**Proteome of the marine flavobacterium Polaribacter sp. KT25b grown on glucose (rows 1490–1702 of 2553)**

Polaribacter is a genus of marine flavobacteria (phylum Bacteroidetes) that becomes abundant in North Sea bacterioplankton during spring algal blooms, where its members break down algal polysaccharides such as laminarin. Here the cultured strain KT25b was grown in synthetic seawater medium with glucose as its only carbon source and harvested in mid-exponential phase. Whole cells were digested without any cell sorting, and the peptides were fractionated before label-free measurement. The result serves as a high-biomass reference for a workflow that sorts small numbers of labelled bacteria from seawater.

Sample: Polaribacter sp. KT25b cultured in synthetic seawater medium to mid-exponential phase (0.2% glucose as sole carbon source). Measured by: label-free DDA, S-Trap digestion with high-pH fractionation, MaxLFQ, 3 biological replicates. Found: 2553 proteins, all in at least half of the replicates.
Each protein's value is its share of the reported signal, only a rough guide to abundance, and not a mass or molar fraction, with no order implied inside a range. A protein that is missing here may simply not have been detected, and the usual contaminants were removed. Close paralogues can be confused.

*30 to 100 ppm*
cobB, NAD-dependent protein deacylase
dacA, Diadenylate cyclase
era
gpsA, Glycerol-3-phosphate dehydrogenase
pcm, Protein-L-isoaspartate O-methyltransferase
pdxH, Pyridoxine/pyridoxamine 5'-phosphate oxidase
priA, Primosomal protein N'
prmC, Release factor glutamine methyltransferase
queE, 7-carboxy-7-deazaguanine synthase
recF, DNA replication and repair protein RecF
rlmH, Ribosomal RNA large subunit methyltransferase H
rnz, Ribonuclease Z
rpsT, 30S ribosomal protein S20
rsfS, Ribosomal silencing factor RsfS
rsgA, Small ribosomal subunit biogenesis GTPase RsgA
SAMN05216503_0022, Uncharacterized protein
SAMN05216503_0024, Putative esterase
SAMN05216503_0037, O-Glycosyl hydrolase
SAMN05216503_0064, Uncharacterized peroxidase-related enzyme
SAMN05216503_0068, HopJ type III effector protein
SAMN05216503_0121, tRNA pseudouridine32 synthase / 23S rRNA pseudouridine746 synthase
SAMN05216503_0163, Uncharacterized protein
SAMN05216503_0170, Methyltransferase domain-containing protein
SAMN05216503_0175, Ankyrin repeat-containing protein
SAMN05216503_0195, Uncharacterized protein
SAMN05216503_0200, Peptide-methionine (R)-S-oxide reductase
SAMN05216503_0209, Predicted metal-dependent phosphohydrolase, HD superfamily
SAMN05216503_0236, Type I restriction enzyme, S subunit
SAMN05216503_0244, Nucleotide-binding universal stress protein, UspA family
SAMN05216503_0278, 2-amino-4-hydroxy-6-hydroxymethyldihydropteridine pyrophosphokinase
SAMN05216503_0299, Cell shape-determining protein MreC
SAMN05216503_0335, tRNA-dihydrouridine synthase
SAMN05216503_0368
SAMN05216503_0385, Formylglycine-generating enzyme, required for sulfatase activity, contains SUMF1/FGE domain
SAMN05216503_0399, tRNA A37 threonylcarbamoyladenosine dehydratase
SAMN05216503_0407, Transporter, NhaC family
SAMN05216503_0444, Uncharacterized protein
SAMN05216503_0456, Protein involved in gliding motility GldA
SAMN05216503_0460, Uncharacterized protein
SAMN05216503_0469, Arylsulfatase A
SAMN05216503_0474, Por secretion system C-terminal sorting domain-containing protein
SAMN05216503_0488, Beta-galactosidase
SAMN05216503_0492, Uncharacterized sulfatase
SAMN05216503_0528, Por secretion system C-terminal sorting domain-containing protein
SAMN05216503_0536, 4-hydroxy-2-oxoheptanedioate aldolase
SAMN05216503_0563, Uncharacterized protein
SAMN05216503_0658, Putative ATPase
SAMN05216503_0704, Por secretion system C-terminal sorting domain-containing protein
SAMN05216503_0715, 50S ribosomal protein L31
SAMN05216503_0717, Glutamate synthase domain-containing protein 2
SAMN05216503_0750, TPR_REGION domain-containing protein
SAMN05216503_0754, Aminocarboxymuconate-semialdehyde decarboxylase
SAMN05216503_0789, Isoquinoline 1-oxidoreductase, beta subunit
SAMN05216503_0803, Phosphatidate cytidylyltransferase
SAMN05216503_0813, Predicted glycosyl hydrolase, GH43/DUF377 family
SAMN05216503_0815, Uncharacterized protein
SAMN05216503_0818, Uncharacterized protein
SAMN05216503_0835, Uncharacterized protein
SAMN05216503_0872, Choice-of-anchor A domain-containing protein
SAMN05216503_0887, CysZ protein
SAMN05216503_0903, Phage shock protein C (PspC) family protein
SAMN05216503_0906, Uncharacterized protein
SAMN05216503_0942, 2,4-dienoyl-CoA reductase (NADPH2)
SAMN05216503_0966, Diamine N-acetyltransferase
SAMN05216503_0985, RNA polymerase sigma-70 factor, ECF subfamily
SAMN05216503_1000, Arylsulfatase A
SAMN05216503_1011, Glycosyltransferase involved in cell wall bisynthesis
SAMN05216503_1014, Glycosyl transferase family 11
SAMN05216503_1023, Short-chain dehydrogenase
SAMN05216503_1050, Uncharacterized protein
SAMN05216503_1073, Gliding motility-associated C-terminal domain-containing protein
SAMN05216503_1075, ABC-2 type transport system ATP-binding protein
SAMN05216503_1109, Uncharacterized protein
SAMN05216503_1123, Dipeptidase E
SAMN05216503_1214, Two component transcriptional regulator, LytTR family
SAMN05216503_1217, Uncharacterized protein
SAMN05216503_1218, Phosphoesterase RecJ domain-containing protein
SAMN05216503_1231, Glycosyl hydrolases family 16
SAMN05216503_1235, Exo-beta-1,3-glucanase, GH17 family
SAMN05216503_1242, Uncharacterized protein
SAMN05216503_1255, Uncharacterized membrane protein YfcC, ion transporter superfamily
SAMN05216503_1262, Uncharacterized protein
SAMN05216503_1294, Molybdate transport system ATP-binding protein
SAMN05216503_1305, Two component regulator propeller
SAMN05216503_1336, CheY chemotaxis protein or a CheY-like REC (Receiver) domain
SAMN05216503_1341, PAS fold-containing protein
SAMN05216503_1350, Protein SCO1/2
SAMN05216503_1351, Regulator of cell morphogenesis and NO signaling
SAMN05216503_1396, AraC-type DNA-binding protein
SAMN05216503_1413, YHYH protein
SAMN05216503_1455, ATP-dependent RNA helicase DeaD
SAMN05216503_1509, Uncharacterized protein
SAMN05216503_1523, Thioredoxin-like
SAMN05216503_1535, Luciferase family oxidoreductase, group 1
SAMN05216503_1562, Type I restriction enzyme R Protein
SAMN05216503_1568, Uncharacterized conserved protein, DUF58 family, contains vWF domain
SAMN05216503_1576, Oxoglutarate dehydrogenase (succinyl-transferring)
SAMN05216503_1598, Sortilin-Vps10 domain-containing protein
SAMN05216503_1601, 1-acyl-sn-glycerol-3-phosphate acyltransferases
SAMN05216503_1602, DNA recombination protein RmuC
SAMN05216503_1619, Sugar phosphate isomerase/epimerase
SAMN05216503_1622, Miniconductance mechanosensitive channel
SAMN05216503_1628, Putative intracellular protease/amidase
SAMN05216503_1629, Uncharacterized protein
SAMN05216503_1707, Aminopeptidase P Metallo peptidase. MEROPS family M24B
SAMN05216503_1722, Uncharacterized protein
SAMN05216503_1740, Periplasmic chaperone for outer membrane proteins Skp
SAMN05216503_1748, tRNA-(Ms[2]io[6]A)-hydroxylase
SAMN05216503_1776, Uncharacterized protein
SAMN05216503_1782, Heat shock protein Hsp15
SAMN05216503_1826, Uncharacterized protein
SAMN05216503_1869, PKD domain-containing protein
SAMN05216503_1874, Por secretion system C-terminal sorting domain-containing protein
SAMN05216503_1897, O-succinylbenzoate synthase
SAMN05216503_1904, 4Fe-4S dicluster domain-containing protein
SAMN05216503_1914, Phosphoglycerol transferase MdoB
SAMN05216503_1918, Glycosidase
SAMN05216503_1932, Cysteine desulfurase
SAMN05216503_1934, Arsenate reductase
SAMN05216503_1948, Uncharacterized protein
SAMN05216503_1978, Por secretion system C-terminal sorting domain-containing protein
SAMN05216503_1987, Uncharacterized protein
SAMN05216503_2015, TPR_REGION domain-containing protein
SAMN05216503_2030, Putative hydrolase of the HAD superfamily
SAMN05216503_2035, 6-carboxy-5,6,7,8-tetrahydropterin synthase
SAMN05216503_2056, Tetratricopeptide repeat-containing protein
SAMN05216503_2069, Uncharacterized protein
SAMN05216503_2075, HPt (Histidine-containing phosphotransfer) domain-containing protein
SAMN05216503_2112, Regulatory protein, luxR family
SAMN05216503_2120, Uncharacterized protein
SAMN05216503_2140, Uncharacterized protein
SAMN05216503_2149, Uncharacterized protein
SAMN05216503_2160, ATP-binding cassette, subfamily B, MsbA
SAMN05216503_2164, CubicO group peptidase, beta-lactamase class C family
SAMN05216503_2173, Uncharacterized protein
SAMN05216503_2195, Gamma-glutamyltranspeptidase / glutathione hydrolase
SAMN05216503_2196, VOC domain-containing protein
SAMN05216503_2200, Ribosomal protein S18 acetylase RimI
SAMN05216503_2266, Two component transcriptional regulator, LytTR family
SAMN05216503_2286, Restriction endonuclease S subunit
SAMN05216503_2289, Type I restriction enzyme R Protein
SAMN05216503_2327, Uncharacterized protein
SAMN05216503_2338, WbqC-like protein family protein
SAMN05216503_2343, Glycosyltransferase involved in cell wall bisynthesis
SAMN05216503_2368, ABC-2 type transport system permease protein
SAMN05216503_2374, Peptidase family M28
SAMN05216503_2390, Por secretion system C-terminal sorting domain-containing protein
SAMN05216503_2395, Arylsulfatase A
SAMN05216503_2402, Arylsulfatase A
SAMN05216503_2406, Arylsulfatase A
SAMN05216503_2451, NAD(P)-dependent dehydrogenase, short-chain alcohol dehydrogenase family
SAMN05216503_2452, Glutathione peroxidase
SAMN05216503_2456, Deoxyribodipyrimidine photo-lyase
SAMN05216503_2462, 1-acyl-sn-glycerol-3-phosphate acyltransferase
SAMN05216503_2473, Heterodimeric methylmalonyl-CoA mutase small subunit
SAMN05216503_2489, Protein-tyrosine-phosphatase
SAMN05216503_2578, Uncharacterized protein
SAMN05216503_2586, ABC-type Fe3+-hydroxamate transport system, substrate-binding protein
SAMN05216503_2607, Uncharacterized protein
SAMN05216503_2608, Uncharacterized protein
SAMN05216503_2626, LPS export ABC transporter protein LptC
SAMN05216503_2647, Catechol 2,3-dioxygenase
SAMN05216503_2658, Lipid-A-disaccharide synthase
SAMN05216503_2678, Transcriptional regulator, AraC family
SAMN05216503_2712, Penicillin amidase
SAMN05216503_2728, Uncharacterized protein
SAMN05216503_2747, CarboxypepD_reg-like domain-containing protein
SAMN05216503_2762, Putative membrane protein
SAMN05216503_2784, TonB-linked outer membrane protein, SusC/RagA family
SAMN05216503_2807, Uncharacterized protein
SAMN05216503_2814, Glycosyltransferase, catalytic subunit of cellulose synthase and poly-beta-1,6-N-acetylglucosamine synthase
SAMN05216503_2820, Octaprenyl-diphosphate synthase
SAMN05216503_2827, Type IV pili methyl-accepting chemotaxis transducer N-term
SAMN05216503_2871, DNA helicase
SAMN05216503_2886, Acyl-CoA hydrolase
SAMN05216503_2896, Two-component system, OmpR family, phosphate regulon sensor histidine kinase PhoR
SAMN05216503_2910, Glucose-1-phosphate thymidylyltransferase
SAMN05216503_2916, Glutaryl-CoA dehydrogenase
SAMN05216503_2951, CRP/FNR family transcriptional regulator, anaerobic regulatory protein
SAMN05216503_2959, Peptidogalycan biosysnthesis/recognition
SAMN05216503_2965, CYTH domain-containing protein
SAMN05216503_2971, Membrane-bound lytic murein transglycosylase D
SAMN05216503_2977, Protein involved in gliding motility GldH
SAMN05216503_2984, Uncharacterized protein
SAMN05216503_3042, 4'-phosphopantetheinyl transferase superfamily protein
SAMN05216503_3058, Quinol:cytochrome c oxidoreductase quinone-binding subunit 2
SAMN05216503_3072, Cell division protein FtsX
SAMN05216503_3080, Protein involved in gliding motility GldE
SAMN05216503_3081, Protein involved in gliding motility GldD
SAMN05216503_3105, NTE family protein
SAMN05216503_3138, Murein DD-endopeptidase MepM and murein hydrolase activator NlpD, contain LysM domain
SAMN05216503_3171, Membrane protein involved in the export of O-antigen and teichoic acid
SAMN05216503_3179, CheY chemotaxis protein or a CheY-like REC (Receiver) domain
SAMN05216503_3216, Prolyl oligopeptidase
SAMN05216503_3277, Acyl-protein synthetase, LuxE
SAMN05216503_3301, Efflux transporter, outer membrane factor (OMF) lipoprotein, NodT family
SAMN05216503_3350, DUF1801 domain-containing protein
SAMN05216503_3367, SpoU rRNA Methylase family protein
SAMN05216503_3434, CarboxypepD_reg-like domain-containing protein
SAMN05216503_3443, CBS domain-containing protein
SAMN05216503_3465, Sulfate permease, MFS superfamily
SAMN05216503_3478, Xanthine dehydrogenase large subunit
SAMN05216503_3495, Alginate lyase
SAMN05216503_3515, Uncharacterized protein
SAMN05216503_3530, Beta-galactosidase
SAMN05216503_3538, Por secretion system C-terminal sorting domain-containing protein
SAMN05216503_3544, Arylsulfatase A
tdk, Thymidine kinase
trpF, N-(5'-phosphoribosyl)anthranilate isomerase
tsaD, tRNA N6-adenosine threonylcarbamoyltransferase
ung, Uracil-DNA glycosylase
uvrB, UvrABC system protein B
ybeY, Endoribonuclease YbeY